RPL12 Large ribosomal subunit protein uL11 in Oryctolagus cuniculus [G1SMR7]

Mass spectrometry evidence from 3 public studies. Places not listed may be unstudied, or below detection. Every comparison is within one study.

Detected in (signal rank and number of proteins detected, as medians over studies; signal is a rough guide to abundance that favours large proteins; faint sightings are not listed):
liver (Oryctolagus cuniculus with Rabbit haemorrhagic disease virus) | #380 of 1200 (1 study)
liver | #530 of 1100 (1 study)
heart left ventricle | #1100 of 4300 (1 study)

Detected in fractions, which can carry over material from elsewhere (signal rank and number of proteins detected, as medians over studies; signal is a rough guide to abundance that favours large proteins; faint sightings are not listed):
brain, extracellular vesicles | #470 of 1600 (1 study)